## Dmel\CG3842, GH10714p in Drosophila melanogaster

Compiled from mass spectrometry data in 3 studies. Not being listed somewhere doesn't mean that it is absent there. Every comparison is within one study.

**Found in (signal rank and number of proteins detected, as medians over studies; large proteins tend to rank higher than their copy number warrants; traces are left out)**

- prepupa: rank 3600 of 6900 (1 study)

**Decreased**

- salm knockdown vs wild type — indirect flight muscles of adult Drosophila melanogaster — 5.6× (n=2)
- RpS3 heterozygous mutant vs wild type — wing imaginal discs of third-instar larvae of Drosophila melanogaster — 2× (n=3)